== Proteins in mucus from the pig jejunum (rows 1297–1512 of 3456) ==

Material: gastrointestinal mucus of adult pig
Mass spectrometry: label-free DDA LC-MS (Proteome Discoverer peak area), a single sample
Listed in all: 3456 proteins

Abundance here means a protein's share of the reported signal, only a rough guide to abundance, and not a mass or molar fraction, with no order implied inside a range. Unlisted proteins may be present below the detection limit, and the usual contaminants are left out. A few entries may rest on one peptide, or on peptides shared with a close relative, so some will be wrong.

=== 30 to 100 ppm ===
gene,description
A0A287BJW3,Uncharacterized protein
ABCD3,ATP binding cassette subfamily D member 3
ABTB2,Ankyrin repeat and BTB domain containing 2
ACADS,"Short-chain-specific acyl-CoA dehydrogenase, mitochondrial"
ACSF3,Acyl-CoA synthetase family member 3
ADD3,Adducin 3
ADK,Adenosine kinase
AFDN,"Afadin, adherens junction formation factor"
AHCYL1,Adenosylhomocysteinase like 1
ALYREF,Aly/REF export factor
ANXA1,Annexin
AP1M2,AP-1 complex subunit mu-2
AP1S1,AP complex subunit sigma
AP3B1,AP-3 complex subunit beta
APEH,Acylamino-acid-releasing enzyme
ARFIP1,ADP ribosylation factor interacting protein 1
ARHGAP18,Rho GTPase activating protein 18
ARL1,ADP ribosylation factor like GTPase 1
AS3MT,Arsenite methyltransferase
ATG3,Autophagy-related protein 3
ATP2A3,Sarcoplasmic/endoplasmic reticulum calcium ATPase 3
ATP8B1,ATPase phospholipid transporting 8B1
BID,BH3-interacting domain death agonist
BRK1,BRICK1 subunit of SCAR/WAVE actin nucleating complex
BROX,BRO1 domain and CAAX motif containing
BTF3L4,Basic transcription factor 3 like 4
CALU,Calumenin
CAPG,"Capping actin protein, gelsolin like"
CD151,CD151 molecule (Raph blood group)
CDC5L,Cell division cycle 5 like
CFD,Complement factor D
CHD4,Uncharacterized protein
CHID1,Chitinase domain containing 1
CHMP1A,Uncharacterized protein
CHMP5,Uncharacterized protein
CHORDC1,Cysteine and histidine-rich domain-containing protein 1
CKAP4,Uncharacterized protein
CMAH,Cytidine monophospho-N-acetylneuraminic acid hydroxylase
COPS4,COP9 signalosome complex subunit 4
COPZ1,Coatomer protein complex subunit zeta 1
CPOX,Uncharacterized protein
CPPED1,Serine/threonine-protein phosphatase CPPED1
CSDE1,Cold shock domain containing E1
CSK,Tyrosine-protein kinase
CSTB,Cystatin-B
CTSB,Cathepsin B
DCTN1,CAP-Gly domain-containing protein
DDB1,Damage specific DNA binding protein 1
DDRGK1,Uncharacterized protein
DDX19B,DEAD-box helicase 19B
DERL2,Derlin
DHCR7,7-dehydrocholesterol reductase
DLAT,Uncharacterized protein
DPYD,Dihydropyrimidine dehydrogenase [NADP(+)]
DYNLT1,Dynein light chain Tctex-type 1
ECPAS,Ecm29 proteasome adaptor and scaffold
EI24,EI24 autophagy associated transmembrane protein
EIF2S2,Eukaryotic translation initiation factor 2 subunit beta
EIF2S3,Eukaryotic translation initiation factor 2 subunit 3
EIF3F,Eukaryotic translation initiation factor 3 subunit F
EIF3G,Eukaryotic translation initiation factor 3 subunit G
EMC2,ER membrane protein complex subunit 2
EML4,EMAP like 4
ENOSF1,Enolase superfamily member 1
ENTPD5,Ectonucleoside triphosphate diphosphohydrolase 5 (inactive)
EPX,Eosinophil peroxidase
EXOC3L4,Exocyst complex component 3 like 4
FAM32A,Uncharacterized protein
FAM98B,Family with sequence similarity 98 member B
FARSB,B5 domain-containing protein
FDXR,Ferredoxin reductase
FERMT3,Fermitin family member 3
FGD4,Uncharacterized protein
FGG,Fibrinogen gamma chain
FHL2,Four and a half LIM domains 2
FNTA,"Farnesyltransferase, CAAX box, alpha"
FTL,Ferritin light chain
FYN,Tyrosine-protein kinase
G6PD,Glucose-6-phosphate dehydrogenase
GARS,Glycyl-tRNA synthetase
GC,GC vitamin D binding protein
GNA13,G protein subunit alpha 13
GNAQ,Guanine nucleotide-binding protein G(q) subunit alpha
GNAS,Guanine nucleotide-binding protein G(s) subunit alpha
Gne,Bifunctional UDP-N-acetylglucosamine 2-epimerase/N-acetylmannosamine kinase isoform X1
HACD2,Very-long-chain (3R)-3-hydroxyacyl-CoA dehydratase
HAGH,Uncharacterized protein
HCK,"HCK proto-oncogene, Src family tyrosine kinase"
HDAC1,Histone deacetylase 1
HEBP2,Uncharacterized protein
HEXA,Beta-hexosaminidase
HNF4G,Hepatocyte nuclear factor 4 gamma
HNRNPDL,Heterogeneous nuclear ribonucleoprotein D like
HSDL2,Hydroxysteroid dehydrogenase like 2
IARS2,"Isoleucine--tRNA ligase, mitochondrial"
IFIT1,Uncharacterized protein
IGF2BP3,Insulin like growth factor 2 mRNA binding protein 3
ILK,Integrin linked kinase
ILKAP,ILK associated serine/threonine phosphatase
IST1,IST1 factor associated with ESCRT-III
ITGA2,Integrin subunit alpha 2
IVD,Uncharacterized protein
JCHAIN,Joining chain of multimeric IgA and IgM
LAMTOR3,"Late endosomal/lysosomal adaptor, MAPK and MTOR activator 3"
LCK,Tyrosine-protein kinase
LGMN,Legumain
LLGL2,LLGL scribble cell polarity complex component 2
LOC100626015,Uncharacterized protein
LPCAT3,Lysophosphatidylcholine acyltransferase 3
LRBA,LPS responsive beige-like anchor protein
LSS,Terpene cyclase/mutase family member
LYN,Tyrosine-protein kinase
M6PR,Cation-dependent mannose-6-phosphate receptor isoform 1
MAGT1,Magnesium transporter 1
MAP2K2,Uncharacterized protein
MEP1A,Uncharacterized protein
MLEC,Uncharacterized protein
MRPL38,"39S ribosomal protein L38, mitochondrial"
MRPL40,Uncharacterized protein
MRPS26,"28S ribosomal protein S26, mitochondrial"
MYO1G,Myosin IG
NAA15,"N(alpha)-acetyltransferase 15, NatA auxiliary subunit"
NAP1L1,Nucleosome assembly protein 1 like 1
NCLN,Nicalin
NLRP6,NLR family pyrin domain containing 6
NSFL1C,NSFL1 cofactor
NT5DC1,5'-nucleotidase domain containing 1
OLA1,Obg like ATPase 1
OSTC,Oligosaccharyltransferase complex non-catalytic subunit
PC,Pyruvate carboxylase
PCK1,"Phosphoenolpyruvate carboxykinase, cytosolic [GTP]"
PCMT1,Protein-L-isoaspartate(D-aspartate) O-methyltransferase
PDLIM1,Uncharacterized protein
PDLIM2,Uncharacterized protein
PDPK1,3-phosphoinositide dependent protein kinase 1
PDXDC1,Pyridoxal dependent decarboxylase domain containing 1
PFDN1,Prefoldin subunit 1
PGAM5,"PGAM family member 5, mitochondrial serine/threonine protein phosphatase"
PGP,Phosphoglycolate phosphatase
PLB1,Phospholipase B1
POF1B,POF1B actin binding protein
PPID,Peptidylprolyl isomerase D
PPP4C,Serine/threonine-protein phosphatase
PRPF4,Pre-mRNA processing factor 4
PRPS1,Uncharacterized protein
PRXL2A,Peroxiredoxin like 2A
PSMB8,Proteasome subunit beta
PSMD3,"Proteasome 26S subunit, non-ATPase 3"
purH,5-aminoimidazole-4-carboxamide ribonucleotide formyltransferase/IMP cyclohydrolase
RAB17,"RAB17, member RAS oncogene family"
RAB27B,"RAB27B, member RAS oncogene family"
RALY,RALY heterogeneous nuclear ribonucleoprotein
RCN1,Reticulocalbin-1
RHOA,Ras homolog family member A
RNH1,Ribonuclease inhibitor
RPRD1B,Regulation of nuclear pre-mRNA domain containing 1B
RPS23,40S ribosomal protein S23
RPS6KA1,Ribosomal protein S6 kinase
RTN4,Reticulon 4
RUVBL2,RuvB like AAA ATPase 2
S100A6,Protein S100
SART1,"Spliceosome associated factor 1, recruiter of U4/U6.U5 tri-snRNP"
SCCPDH,Uncharacterized protein
SCP2,Uncharacterized protein
SEC11A,"SEC11 homolog A, signal peptidase complex subunit"
SEC24A,Protein transport protein Sec24A isoform 1
SERHL2,Serine hydrolase like 2
SH3BGRL2,SH3 domain binding glutamate rich protein like 2
SH3BP1,Uncharacterized protein
SLA-DRA1,MHC class II antigen
SLC16A1,Monocarboxylate transporter 1
SLC16A10,Solute carrier family 16 member 10
SLC22A13,Solute carrier family 22 member 13
SLC5A10,Phosphoribosyl pyrophosphate synthase-associated protein 2 isoform 1
SMARCC2,"SWI/SNF related, matrix associated, actin dependent regulator of chromatin subfamily c member 2"
SMC1A,Structural maintenance of chromosomes protein
SMPDL3B,Sphingomyelin phosphodiesterase acid like 3B
SMS,Spermine synthase
SNX1,Uncharacterized protein
SNX3,Sorting nexin 3
SPINK4,Serine protease inhibitor Kazal-type 4
SPINT1,"Serine peptidase inhibitor, Kunitz type 1"
SRC,Tyrosine-protein kinase
SRP68,Signal recognition particle 68
SRP72,Signal recognition particle subunit SRP72
SRSF9,Uncharacterized protein
STRBP,Spermatid perinuclear RNA binding protein
STUB1,STIP1 homology and U-box containing protein 1
SUN1,Sad1 and UNC84 domain containing 1
SUPT16H,FACT complex subunit SPT16
TFG,Trafficking from ER to golgi regulator
TGFBI,Transforming growth factor-beta-induced protein ig-h3
THOC7,THO complex 7
THRAP3,Thyroid hormone receptor associated protein 3
THYN1,Thymocyte nuclear protein 1
TIA1,TIA1 cytotoxic granule associated RNA binding protein
TIAL1,TIA1 cytotoxic granule associated RNA binding protein like 1
TIMM50,Mitochondrial import inner membrane translocase subunit TIM50
TMBIM6,Bax inhibitor 1
TNPO3,Transportin 3
TOR1AIP1,Torsin 1A interacting protein 1
TOR1AIP2,Torsin 1A interacting protein 2
TRADD,TNFRSF1A associated via death domain
TSN,Translin
UBE2L6,Ubiquitin-conjugating enzyme E2L 6
UGP2,UTP--glucose-1-phosphate uridylyltransferase
UGT8,2-hydroxyacylsphingosine 1-beta-galactosyltransferase
USP15,Ubiquitin carboxyl-terminal hydrolase
USP9X,Putative ubiquitin carboxyl-terminal hydrolase FAF-X isoform 4
VPS45,Uncharacterized protein
XRCC6,X-ray repair cross complementing 6
YES1,Tyrosine-protein kinase
YIPF5,Yip1 domain family member 5
ZC3H15,Zinc finger CCCH-type containing 15
ZNF274,Zinc finger protein 274
ZNF652,Zinc finger protein 652